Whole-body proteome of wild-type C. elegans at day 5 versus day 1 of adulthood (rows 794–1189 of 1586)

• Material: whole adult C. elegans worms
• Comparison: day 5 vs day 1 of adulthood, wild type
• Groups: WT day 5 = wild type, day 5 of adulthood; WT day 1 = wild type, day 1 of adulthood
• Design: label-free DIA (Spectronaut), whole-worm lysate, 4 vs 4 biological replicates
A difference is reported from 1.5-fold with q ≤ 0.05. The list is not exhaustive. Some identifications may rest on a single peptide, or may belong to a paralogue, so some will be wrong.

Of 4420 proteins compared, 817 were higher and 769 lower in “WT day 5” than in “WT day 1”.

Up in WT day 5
gene	protein	fold	same direction in
lipl-1	Lipase lipl-1	2.1x	3/3
dnpp-1	Aspartyl aminopeptidase	2.1x	4/4
nit-1	NITrilase	2.1x	4/4
CELE_F41B4.1	ZM domain-containing protein	2.1x	4/4
pes-23	Patterned Expression Site	2.1x	4/4
CELE_R09F10.1	Papain family cysteine protease	2.1x	4/4
szy-2	Suppressor of ZYg-1	2.1x	4/4
C46C2.5	DUF19 domain-containing protein	2.1x	4/4
ttr-20	TransThyretin-Related family domain	2.1x	4/4
F15G9.1	Uncharacterized protein F15G9.1	2.1x	4/4
snr-2	Probable small nuclear ribonucleoprotein-associated protein B	2.1x	4/4
CELE_F41E6.12	DUF19 domain-containing protein	2.1x	4/4
tcer-1	TransCription Elongation Regulator homolog	2.1x	4/4
inx-3	Innexin-3	2.1x	4/4
ubxn-1	UBX domain-containing protein 1	2.1x	4/4
CELE_Y97E10AR.6	BSD domain-containing protein	2.1x	4/4
allo-1	Allophagy receptor allo-1	2.1x	4/4
CELE_Y50D4C.3	Survival of motor neuron-related-splicing factor 30	2.1x	4/4
blos-2	Biogenesis of lysosome-related organelles complex 1 subunit 2	2.1x	4/4
frh-1	Frataxin, mitochondrial	2.1x	4/4
C24B5.4	DUF1907 domain-containing protein	2.1x	4/4
qdpr-1	Quinoid DihydroPteridine Reductase	2.1x	4/4
CELE_D1054.3	SGS domain-containing protein	2.1x	4/4
sam-10	Single-stranded DNA-binding protein homolog sam-10	2.1x	2/2
CELE_Y105E8A.1	Glutaredoxin domain-containing protein	2.1x	4/4
CELE_T23G11.4	Hepatocellular carcinoma-associated antigen 59	2x	4/4
CELE_F39H11.1	Craniofacial development protein 1	2x	4/4
CELE_T05F1.9	F-box associated domain-containing protein	2x	4/4
sod-3	Superoxide dismutase [Mn] 2, mitochondrial	2x	4/4
pqn-39	Prion-like-(Q/N-rich)-domain-bearing protein	2x	4/4
ttr-17	TransThyretin-Related family domain	2x	4/4
CELE_T20G5.9	Partner of Y14 and mago	2x	4/4
unc-59	Septin	2x	4/4
egg-1	LDL receptor repeat-containing protein egg-1	2x	4/4
CELE_F08F8.7	Ribulose-phosphate 3-epimerase	2x	4/4
clh-6	Chloride channel protein	2x	4/4
bre-1	GDP-mannose 4,6 dehydratase 1	2x	4/4
ZK1320.2	Uncharacterized protein ZK1320.2	2x	4/4
tac-1	Transforming acid coiled-coil-containing protein 1	2x	4/4
dpf-2	Dipeptidyl peptidase family member 2	2x	4/4
B0035.1	BED-type domain-containing protein	2x	4/4
CELE_F23F1.4	DUF7753 domain-containing protein	2x	4/4
CELE_R11H6.2	Serine incorporator	2x	3/3
CELE_F14H3.6	Non-structural maintenance of chromosomes element 4	2x	4/4
CELE_Y69A2AR.28	PEST proteolytic signal-containing nuclear protein	2x	4/4
C32E8.9	Ethylmalonyl-CoA decarboxylase	2x	4/4
CELE_R13A5.10	CMP/dCMP-type deaminase domain-containing protein	2x	4/4
rab-11.1	Ras-related protein rab-11.1	2x	4/4
CELE_W04G3.5	Ribose-phosphate pyrophosphokinase N-terminal domain-containing protein	2x	4/4
far-6	Fatty Acid/Retinol binding protein	2x	4/4
C25H3.3	Acyl-coenzyme A thioesterase 13	2x	4/4
CELE_Y43F4B.5	Phosphoglucomutase-2	2x	4/4
atg-2	Autophagy-related protein 2	2x	4/4
CELE_F54D5.4	DUF19 domain-containing protein	2x	4/4
valv-1	Cysteine-rich protein 1	2x	4/4
CELE_Y94H6A.10	Ulp1 protease family, C-terminal catalytic domain containing protein	2x	4/4
CELE_R08F11.1	Non-lysosomal glucosylceramidase	2x	4/4
brp-1	Bypass of Response to Pheromone in yeast	2x	4/4
Y52B11A.8	Phospholipase A2-like protein Y52B11A.8	2x	4/4
edc-3	Yeast Enhancer of DeCapping homolog	2x	4/4
ulp-1	Sentrin-specific protease	2x	4/4
CELE_R06C1.4	RRM domain-containing protein	2x	4/4
rfip-1	Rab-11 Family Interacting-Protein	2x	4/4
C36C5.5	T20D4.11-like domain-containing protein	2x	4/4
vps-60	Related to yeast Vacuolar Protein Sorting factor	2x	4/4
CELE_F30A10.13	Lipoprotein	2x	4/4
mec-5	MEC-5	2x	4/4
CELE_ZK1098.11	Protein NATD1	2x	4/4
ttr-25	TransThyretin-Related family domain	2x	4/4
lmtr-5	Late endosomal/lysosomal adaptor, Mapk (MAPK) and mToR (MTOR) activator homolog	2x	4/4
grsp-2	Glycine Rich Secreted Protein	2x	4/4
CELE_F59B1.2	Secreted protein	2x	4/4
rad-23	UV excision repair protein RAD23	2x	4/4
unc-82	Protein kinase domain-containing protein	2x	4/4
dnc-2	Probable dynactin subunit 2	2x	4/4
plrg-1	PLeiotropic ReGulator (Vertebrate) homolog	2x	4/4
lsy-22	STI1 domain-containing protein	2x	4/4
tin-13	Mitochondrial import inner membrane translocase subunit tim-13	2x	4/4
marb-1	Mitochondrial Associated RiBonuclease homolog	2x	4/4
brf-1	BRF (Transcription factor) homolog	2x	4/4
ubxn-2	UBX domain-containing protein 2	2x	4/4
fust-1	FUS/TLS RNA binding protein homolog	2x	4/4
cec-7	C.Elegans Chromodomain protein	2x	4/4
CELE_F28B4.3	C-type LECtin	2x	4/4
CELE_K02B7.3	Phage protein	2x	4/4
CELE_F45E1.2	Uncharacterized protein	2x	3/3
CELE_Y51F10.7	MD-2-related lipid-recognition domain-containing protein	2x	4/4
sqv-1	SQuashed Vulva	2x	4/4
hsp-1	Heat shock protein hsp-1	2x	4/4
cpr-6	Cathepsin B-like cysteine proteinase 6	2x	4/4
npa-1	Nematode Polyprotein Allergen related	1.9x	4/4
CELE_M7.8	aralkylamine N-acetyltransferase	1.9x	4/4
zyx-1	Zyxin	1.9x	4/4
dig-1	Mesocentin	1.9x	4/4
C39E9.12	SAP domain-containing protein	1.9x	4/4
mig-6	Papilin	1.9x	4/4
lsm-6	LSM Sm-like protein	1.9x	4/4
glod-4	Glyoxalase 1	1.9x	4/4
ZK353.9	PITH domain-containing protein ZK353.9	1.9x	4/4
Y92H12BR.3	Uncharacterized protein Y92H12BR.3	1.9x	4/4
san-1	BUB1 N-terminal domain-containing protein	1.9x	4/4
epn-1	EPsiN (Endocytic protein) homolog	1.9x	4/4
CELE_F45F2.10	ANK_REP_REGION domain-containing protein	1.9x	4/4
npp-7	Nuclear Pore complex Protein	1.9x	4/4
icln-1	ICLN (ICLn) ion channel homolog	1.9x	4/4
CELE_F20D1.3	Protein Skeletor	1.9x	4/4
CELE_K06G5.1	VWFA domain-containing protein	1.9x	4/4
dhs-4	DeHydrogenases, Short chain	1.9x	4/4
pxl-1	Paxillin homolog 1	1.9x	4/4
ttr-36	TransThyretin-Related family domain	1.9x	4/4
CELE_M4.1	FHA domain-containing protein	1.9x	3/3
dod-24	Downstream Of DAF-16 (Regulated by DAF-16)	1.9x	4/4
Y51H4A.7	Probable urocanate hydratase	1.9x	4/4
hmg-11	HMG	1.9x	4/4
upp-1	Uridine and thymidine phosphorylase	1.9x	4/4
ttr-54	TransThyretin-Related family domain	1.9x	4/4
cdd-2	Cytidine deaminase	1.9x	4/4
R102.4	Uncharacterized protein R102.4	1.9x	4/4
ttr-6	TransThyretin-Related family domain	1.9x	4/4
tag-123	Transmembrane 9 superfamily member	1.9x	4/4
CELE_R11H6.4	Shugoshin_C domain-containing protein	1.9x	4/4
dao-3	Dauer or Aging adult Overexpression	1.9x	4/4
lap-1	Leucine aminopeptidase 1	1.9x	4/4
ubq-1/ubq-2	Polyubiquitin-A	1.9x	4/4
CELE_R10H10.3	CUB domain-containing protein	1.9x	4/4
ctsa-1.1	Serine carboxypeptidase ctsa-1.1	1.9x	4/4
CELE_F32H5.3	FMRF-Like Peptide	1.9x	4/4
CELE_T02G5.7	Acetyl-CoA C-acetyltransferase	1.9x	4/4
smu-2	Smu-2 suppressor of mec-8 and unc-52 protein	1.9x	4/4
C01A2.4	Charged multivesicular body protein 2b	1.9x	4/4
catp-3	Cation transporting ATPase	1.9x	4/4
CELE_K11D12.7	BPTI/Kunitz inhibitor domain-containing protein	1.9x	4/4
ttr-48	TransThyretin-Related family domain	1.9x	4/4
flap-1	FLi1-Associated Protein homolog	1.9x	4/4
phip-1	Protein HIstidine Phosphatase	1.8x	4/4
cmd-1	Calmodulin	1.8x	4/4
mutd-1	Biogenesis of lysosome-related organelles complex 1 subunit 5	1.8x	4/4
T19H12.2	Acidic leucine-rich nuclear phosphoprotein 32-related protein 2	1.8x	4/4
wip-1	Wiskott-Aldrich syndrome protein (WASP)-Interacting Protein and gene assignment	1.8x	4/4
mce-1	Methylmalonyl-CoA Epimerase	1.8x	4/4
erl-1	Erlin	1.8x	4/4
CELE_F56D5.6	FK506-binding protein 5-like	1.8x	4/4
srp-7	Serine or cysteine protease inhibitor	1.8x	4/4
Y43F8C.13	Nucleoside hydrolase	1.8x	4/4
B0205.8	TFG domain-containing protein	1.8x	4/4
ani-1	Anillin-like protein 1	1.8x	4/4
C49C3.4	EGF-like domain-containing protein	1.8x	4/4
cdd-1	Cytidine deaminase	1.8x	4/4
tbcb-1	Tubulin-specific chaperone B	1.8x	4/4
ethe-1	ETHE1 (Human ETHylmalonic Encephalopathy) homolog	1.8x	4/4
CELE_R08E3.1	EGF-like domain-containing protein	1.8x	4/4
swsn-9	SWI/SNF nucleosome remodeling complex component	1.8x	4/4
haf-4	HAlF transporter (PGP related)	1.8x	4/4
K07C11.7	UPF0046 protein K07C11.7	1.8x	4/4
nra-1	Nicotinic receptor-associated protein 1	1.8x	4/4
heh-1	Putative protein heh-1	1.8x	4/4
CELE_Y62H9A.4	DUF4362 domain-containing protein	1.8x	4/4
atg-7	AuTophaGy (Yeast Atg homolog)	1.8x	3/3
srap-1	Serine Rich Adhesion Protein-like	1.8x	4/4
CELE_T19B4.5	Uncharacterized protein	1.8x	4/4
CELE_T23B3.2	Plasma membrane proteolipid 3	1.8x	4/4
snr-4	Probable small nuclear ribonucleoprotein Sm D2	1.8x	4/4
nck-1	NCK (Non-Catalytic region of tyrosine Kinase) adaptor protein family	1.8x	4/4
exc-13	Excretory canal abnormal exc-13	1.8x	4/4
lbp-2	Fatty acid-binding protein homolog 2	1.8x	4/4
CELE_F01D5.1	ShKT domain-containing protein	1.8x	4/4
unc-61	Septin	1.8x	4/4
gut-2	U6 snRNA-associated Sm-like protein LSm2	1.8x	4/4
col-93	COLlagen	1.8x	4/4
famh-136	FAM161 homolog famh-136	1.8x	4/4
C16C10.4	Probable histone deacetylase complex subunit SAP18	1.8x	4/4
lis-1	Lissencephaly-1 homolog	1.8x	4/4
adbp-1	Adr-2-binding protein 1	1.8x	4/4
ttr-26	TransThyretin-Related family domain	1.8x	4/4
dlst-1	DihydroLipoamide S-SuccinylTransferase	1.8x	4/4
dnc-3	DyNactin Complex component	1.8x	4/4
clec-66	C-type LECtin	1.8x	4/4
C10G8.4	TIL domain-containing protein	1.8x	4/4
vps-32.1	Related to yeast Vacuolar Protein Sorting factor	1.8x	4/4
mlp-1	MLP/CRP family (Muscle LIM Protein/Cysteine-rich Protein)	1.8x	4/4
nex-3	Annexin	1.8x	4/4
tag-273	LIM zinc-binding domain-containing protein	1.8x	4/4
CELE_Y71H2B.4	Lipoprotein	1.8x	4/4
C35A5.8	Exportin-7	1.8x	4/4
CELE_ZK1307.8	Glucosidase 2 subunit beta	1.8x	4/4
pcn-1	Proliferating cell nuclear antigen	1.8x	4/4
CELE_ZC247.1	63 kDa sperm flagellar membrane protein	1.8x	4/4
mcm-7	DNA helicase	1.8x	4/4
ttr-1	Transthyretin-like protein 1	1.8x	2/2
CELE_F59A2.2	Uncharacterized protein	1.8x	4/4
mel-28	Protein mel-28	1.8x	4/4
gad-1	Gastrulation defective protein 1	1.8x	4/4
CELE_F54E2.1	CUB_2 domain-containing protein	1.8x	4/4
cyc-2.1	Cytochrome c 2.1	1.8x	4/4
ssp-37	Sperm Specific family, class P	1.8x	4/4
spr-2	Suppressor of presenilin-2	1.8x	4/4
clec-52	C-type LECtin	1.8x	4/4
unc-78	Actin-interacting protein 1	1.8x	4/4

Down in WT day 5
gene	name	fold	same direction in
aqp-1	AQuaPorin or aquaglyceroporin related	2x	4/4
idhb-1	Probable isocitrate dehydrogenase [NAD] subunit beta, mitochondrial	2x	4/4
F36G3.2	Uncharacterized protein F36G3.2	2x	4/4
arx-1	Actin-related protein 3	2x	4/4
CELE_F28C6.8	Phosphatidylglycerophosphatase and protein-tyrosine phosphatase 1	2x	4/4
art-1	Probable very-long-chain enoyl-CoA reductase art-1	2x	4/4
abcf-2	ABC transporter, class F	2x	4/4
asg-2	Probable ATP synthase subunit g 2, mitochondrial	2x	4/4
CELE_W10C8.5	arginine kinase	2x	4/4
T19C3.4	Uncharacterized protein T19C3.4	2x	3/3
pat-3	Integrin beta pat-3	2x	4/4
rps-22	Ribosomal Protein, Small subunit	2x	4/4
CELE_F36A2.7	Cytochrome c oxidase subunit 4	2x	4/4
ctc-2	Cytochrome c oxidase subunit 2	2x	4/4
haf-6	HAlF transporter (PGP related)	2x	4/4
rpl-17	Large ribosomal subunit protein uL22	2x	4/4
CELE_Y54G2A.41	BMERB domain-containing protein	2x	4/4
CELE_K03B8.6	Uncharacterized protein	2x	2/2
gfat-1	Glutamine-Fructose 6-phosphate AminoTransferase homolog	2x	4/4
ufl-1	E3 UFM1-protein ligase 1 homolog	2x	4/4
dnj-1	DnaJ homolog subfamily B member 1	2x	4/4
rpl-5	Large ribosomal subunit protein uL18	2x	4/4
hum-4	Heavy chain, Unconventional Myosin	2x	4/4
CELE_F38B6.4	Trifunctional purine biosynthetic protein adenosine-3	2x	4/4
mpst-1	Putative thiosulfate sulfurtransferase mpst-1	2x	4/4
mpc-2	Probable mitochondrial pyruvate carrier 2	2x	4/4
rpl-3	Large ribosomal subunit protein uL3	2x	4/4
rrsr-1	Ribosome biogenesis regulatory protein homolog	2x	4/4
clec-1	C-type LECtin	2x	4/4
pat-4	Integrin-linked protein kinase homolog pat-4	2x	4/4
C23H3.3	K Homology domain-containing protein	2x	3/3
rsl-24D1	Probable ribosome biogenesis protein RLP24	2x	4/4
sft-4	Surfeit locus protein 4 homolog	2x	4/4
dpy-18	Prolyl 4-hydroxylase subunit alpha-1	2x	4/4
nep-17	NEPrilysin metallopeptidase family	2x	4/4
riok-1	Serine/threonine-protein kinase RIO1	2x	4/4
sec-23	Yeast SEC homolog	2x	4/4
sec-22	Yeast SEC homolog	2x	4/4
hmp-2	Beta-catenin-like protein hmp-2	2x	4/4
vgln-1	ViGiLN homolog	2x	4/4
CELE_F49D11.10	WD_REPEATS_REGION domain-containing protein	2x	4/4
CELE_F49H12.5	Thioredoxin domain-containing protein	2x	4/4
rack-1	Small ribosomal subunit protein RACK1	2x	4/4
F56F10.1	Putative serine protease F56F10.1	2x	4/4
rsp-6	Probable splicing factor, arginine/serine-rich 6	2x	4/4
mrps-23	Small ribosomal subunit protein mS23	2x	4/4
rpl-18	Large ribosomal subunit protein eL18	2x	4/4
rpl-18A	Large ribosomal subunit protein eL20	2x	4/4
kin-3	Casein kinase II subunit alpha	2x	4/4
CELE_K05C4.7	Armadillo repeat-containing protein 1	2x	4/4
nsun-1	26S rRNA (cytosine-C(5))-methyltransferase nsun-1	2x	4/4
tsn-1	Tudor Staphylococcal Nuclease homolog	1.9x	4/4
CELE_Y39G8B.1	NADP-dependent oxidoreductase domain-containing protein	1.9x	4/4
nuo-1	NADH Ubiquinone Oxidoreductase	1.9x	4/4
trx-2	Probable thioredoxin-2	1.9x	4/4
gas-1	Probable NADH dehydrogenase [ubiquinone] iron-sulfur protein 2, mitochondrial	1.9x	4/4
CELE_Y62E10A.6	NADPH:adrenodoxin oxidoreductase, mitochondrial	1.9x	3/3
CELE_Y54E10A.6	B3/B4 tRNA-binding domain-containing protein	1.9x	4/4
C16A3.5	NADH dehydrogenase [ubiquinone] 1 beta subcomplex subunit 9	1.9x	4/4
rps-24	Ribosomal Protein, Small subunit	1.9x	4/4
C34B2.8	NADH dehydrogenase [ubiquinone] 1 alpha subcomplex subunit 13	1.9x	4/4
gst-5	Probable glutathione S-transferase 5	1.9x	4/4
ugt-62	UDP-glucuronosyltransferase	1.9x	4/4
immt-2	MICOS complex subunit MIC60-2	1.9x	4/4
CELE_ZK809.3	NADH dehydrogenase [ubiquinone] 1 beta subcomplex subunit 6	1.9x	4/4
mrps-35	Mitochondrial Ribosomal Protein, Small	1.9x	4/4
CELE_F28H7.3	Fungal lipase-type domain-containing protein	1.9x	4/4
dbt-1	Lipoamide acyltransferase component of branched-chain alpha-keto acid dehydrogenase complex, mitochondrial	1.9x	4/4
hpo-19	NADH-cytochrome b5 reductase	1.9x	4/4
CELE_Y47D9A.1	Nucleotidyl transferase domain-containing protein	1.9x	4/4
mrpl-16	Mitochondrial Ribosomal Protein, Large	1.9x	4/4
mct-4	MonoCarboxylate Transporter family	1.9x	4/4
CELE_H20J04.9	Methyltransferase domain-containing protein	1.9x	3/3
F13C5.5	Uncharacterized protein F13C5.5	1.9x	4/4
ndg-4	Transmembrane protein NDG-4	1.9x	4/4
dis-3	Probable exosome complex exonuclease RRP44	1.9x	4/4
CELE_F42G8.10	NADH dehydrogenase [ubiquinone] 1 beta subcomplex subunit 11, mitochondrial	1.9x	4/4
sgk-1	Serine/threonine-protein kinase sgk-1	1.9x	3/3
CELE_T08B1.1	Major facilitator superfamily (MFS) profile domain-containing protein	1.9x	4/4
psd-1	Phosphatidylserine decarboxylase proenzyme, mitochondrial	1.9x	4/4
cif-1	COP9/Signalosome and eIF3 complex-shared subunit 1	1.9x	4/4
scpl-1	CTD small phosphatase-like protein 1	1.9x	4/4
C29F7.2	CHK kinase-like domain-containing protein	1.9x	4/4
gln-3	Glutamine synthetase	1.9x	4/4
slc-36.2	SLC (SoLute Carrier) homolog	1.9x	4/4
exos-4.1	Putative exosome complex component RRP41	1.9x	4/4
htp-3	Him-Three Paralog	1.9x	4/4
coq-6	Ubiquinone biosynthesis monooxygenase COQ6, mitochondrial	1.9x	4/4
mct-6	MonoCarboxylate Transporter family	1.9x	4/4
CELE_F32A5.8	DeHydrogenases, Short chain	1.9x	4/4
hrg-7	Aspartic protease 10	1.9x	4/4
SRP54	Signal recognition particle 54 kDa protein	1.9x	4/4
ctsa-3.1	Serine carboxypeptidase ctsa-3.1	1.9x	4/4
mrps-31	Small ribosomal subunit protein mS31	1.9x	4/4
marg-1	Pharyngeal MARGginal cell marker	1.9x	4/4
acs-22	Fatty Acid CoA Synthetase family	1.9x	4/4
nuo-3	NADH Ubiquinone Oxidoreductase	1.9x	4/4
asp-1	Aspartic protease 1	1.9x	4/4
C24B9.3	VWFA domain-containing protein	1.9x	4/4
B0395.3	Choline/carnitine acyltransferase domain-containing protein	1.9x	4/4
rsks-1	Ribosomal protein S6 kinase beta	1.9x	4/4
ule-5	Uterine Lumin Expressed/locailized	1.9x	4/4
lpd-9	LiPid Depleted	1.9x	4/4
hrde-1	Argonaute protein hrde-1	1.9x	4/4
CELE_ZK84.1	Flocculation protein FLO11	1.9x	4/4
idha-1	Probable isocitrate dehydrogenase [NAD] subunit alpha, mitochondrial	1.9x	4/4
phb-2	Mitochondrial prohibitin complex protein 2	1.9x	4/4
hpo-29	N-alpha-acetyltransferase 16, NatA auxiliary subunit	1.9x	4/4
CELE_F20D1.9	Mitochondrial glutamate carrier 1	1.8x	4/4
nog-1	Nucleolar GTP-binding protein 1	1.8x	4/4
cps-6	Endonuclease G, mitochondrial	1.8x	4/4
rpl-31	Large ribosomal subunit protein eL31	1.8x	4/4
rps-9	Small ribosomal subunit protein uS4	1.8x	4/4
ZK1307.1	Uncharacterized protein ZK1307.1	1.8x	4/4
dhod-1	Dihydroorotate dehydrogenase (quinone), mitochondrial	1.8x	4/4
C45B2.1	Neuropeptide-Like Protein	1.8x	4/4
CELE_T02H6.11	Cytochrome b-c1 complex subunit 7	1.8x	4/4
fib-1	rRNA 2'-O-methyltransferase fibrillarin	1.8x	4/4
fipr-22	FIP (Fungus-Induced Protein) Related	1.8x	3/3
nol-5	NucleOLar protein	1.8x	4/4
spcs-1	Signal peptidase complex subunit 1	1.8x	4/4
F25B5.6	Putative folylpolyglutamate synthase	1.8x	4/4
gbf-1	Golgi-specific brefeldin A-resistance guanine nucleotide exchange factor 1 homolog	1.8x	4/4
nuo-4	NADH dehydrogenase [ubiquinone] 1 alpha subcomplex subunit 10, mitochondrial	1.8x	4/4
cest-33	Esterase cest-33	1.8x	4/4
CELE_Y39A1A.3	Sjogren's syndrome/scleroderma autoantigen 1 (Autoantigen p27)	1.8x	4/4
sel-2	Putative neurobeachin homolog	1.8x	4/4
CELE_F20G2.2	DeHydrogenases, Short chain	1.8x	4/4
CELE_K11D9.3	Major facilitator superfamily (MFS) profile domain-containing protein	1.8x	3/3
CELE_F58B4.5	CHK kinase-like domain-containing protein	1.8x	4/4
CELE_F11A10.7	RRM domain-containing protein	1.8x	4/4
F32A5.4	Uncharacterized protein F32A5.4	1.8x	4/4
gck-3	Germinal center kinase 3	1.8x	4/4
ppfr-1	Serine/threonine-protein phosphatase 4 regulatory subunit 1	1.8x	3/3
cul-1	Cullin-1	1.8x	4/4
kat-1	Acetyl-CoA acetyltransferase homolog, mitochondrial	1.8x	4/4
nlp-26	Neuropeptide-Like Protein	1.8x	4/4
C33F10.12	Phosphate carrier protein, mitochondrial	1.8x	4/4
let-630	Small ribosomal subunit protein mS39	1.8x	4/4
fkb-3	Peptidylprolyl isomerase	1.8x	4/4
dhs-28	DeHydrogenases, Short chain	1.8x	4/4
rbd-1	RBD (RNA binding domain) protein	1.8x	4/4
fgt-1	Facilitated glucose transporter protein 1	1.8x	4/4
CELE_ZK550.3	Peptidase M3A/M3B catalytic domain-containing protein	1.8x	4/4
F54D5.7	Probable glutaryl-CoA dehydrogenase, mitochondrial	1.8x	4/4
C30G12.2	DeHydrogenases, Short chain	1.8x	4/4
haf-9	HAlF transporter (PGP related)	1.8x	4/4
mlc-7	Myosin Light Chain	1.8x	4/4
CELE_R02D3.1	Saccharopine dehydrogenase	1.8x	4/4
alh-3	10-formyltetrahydrofolate dehydrogenase	1.8x	4/4
pud-3	5C820	1.8x	4/4
laf-1	ATP-dependent RNA helicase laf-1	1.8x	4/4
maoc-1	MAO-C-like dehydratase domain	1.8x	4/4
sar-1	Small COPII coat GTPase SAR1	1.8x	4/4
CELE_R07E4.3	Cytochrome b-c1 complex subunit 8	1.8x	4/4
CELE_F42C5.9	PH domain-containing protein	1.8x	4/4
spch-1	SPerm CHromatin enriched	1.8x	3/3
elo-1	Long chain fatty acid elongase 1	1.8x	4/4
paa-1	Probable serine/threonine-protein phosphatase PP2A regulatory subunit	1.8x	4/4
CELE_F57C2.5	Strictosidine synthase conserved region domain-containing protein	1.8x	4/4
tag-10	DPPIV_N domain-containing protein	1.8x	4/4
cah-5	Putative carbonic anhydrase 5	1.8x	4/4
acs-5	Fatty Acid CoA Synthetase family	1.8x	4/4
gop-3	SAM50-like protein gop-3	1.8x	4/4
CELE_T12B3.3	GP-PDE domain-containing protein	1.8x	4/4
rps-18	Ribosomal Protein, Small subunit	1.8x	4/4
mrps-22	Mitochondrial Ribosomal Protein, Small	1.8x	4/4
eif-3.E	Eukaryotic translation initiation factor 3 subunit E	1.8x	4/4
CELE_F46G10.1	BTB domain-containing protein	1.8x	4/4
rpl-36	Large ribosomal subunit protein eL36	1.8x	4/4
CELE_W09C5.8	Cytochrome c oxidase subunit 4	1.8x	4/4
fecl-1	FErroChelatase-Like	1.8x	4/4
B0250.5	Probable 3-hydroxyisobutyrate dehydrogenase, mitochondrial	1.8x	4/4
CELE_Y61A9LA.10	Bms1-type G domain-containing protein	1.8x	4/4
pcp-3	Prolyl Carboxy Peptidase like	1.7x	4/4
cec-5	C.Elegans Chromodomain protein	1.7x	4/4
cdr-4	CaDmium Responsive	1.7x	4/4
CELE_F26G1.5	Domain of unknown function DB domain-containing protein	1.7x	4/4
trap-1	TRanslocon-Associated Protein	1.7x	4/4
bckd-1A	2-oxoisovalerate dehydrogenase subunit alpha, mitochondrial	1.7x	4/4
dct-17	DAF-16/FOXO Controlled, germline Tumor affecting	1.7x	4/4
C25H3.9	NADH dehydrogenase [ubiquinone] 1 beta subcomplex subunit 5, mitochondrial	1.7x	4/4
rps-0	Small ribosomal subunit protein uS2	1.7x	4/4
rsp-8	SR Protein (Splicing factor)	1.7x	4/4
pyc-1	Pyruvate carboxylase 1	1.7x	4/4
ctg-2	CRAL/TRIO and GOLD domain containing	1.7x	4/4
tin-10	Mitochondrial import inner membrane translocase subunit Tim10	1.7x	4/4
ndub-2	Probable NADH dehydrogenase [ubiquinone] 1 beta subcomplex subunit 2, mitochondrial	1.7x	4/4
aqp-2	AQuaPorin or aquaglyceroporin related	1.7x	4/4
CELE_T28D6.6	Developmentally-regulated GTP-binding protein 1	1.7x	4/4
metr-1	Probable methionine synthase	1.7x	4/4
pcp-4	Prolyl Carboxy Peptidase like	1.7x	4/4
rps-30	40S ribosomal protein S30	1.7x	4/4
acl-1	Putative 1-acyl-sn-glycerol-3-phosphate acyltransferase acl-1	1.7x	4/4
CELE_Y73C8B.3	AB hydrolase-1 domain-containing protein	1.7x	4/4
lec-3	32 kDa beta-galactoside-binding lectin lec-3	1.7x	4/4
lonp-1	Lon protease homolog, mitochondrial	1.7x	4/4
cnp-2	Calcineurin-interacting protein 2	1.7x	4/4